# Gly-Leu-Lys

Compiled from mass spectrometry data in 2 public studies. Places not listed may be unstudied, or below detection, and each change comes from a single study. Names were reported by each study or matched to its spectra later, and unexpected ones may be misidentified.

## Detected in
* jejunum lumen (Homo sapiens)  1 study
* cecal contents (Mus musculus)  1 study
* cecal contents (Mus musculus with Eggerthella lenta)  1 study
* large intestine contents (Mus musculus)  1 study
* large intestine contents (Mus musculus with Eggerthella lenta)  1 study
* small intestine contents (Mus musculus)  1 study
* small intestine contents (Mus musculus with Eggerthella lenta)  1 study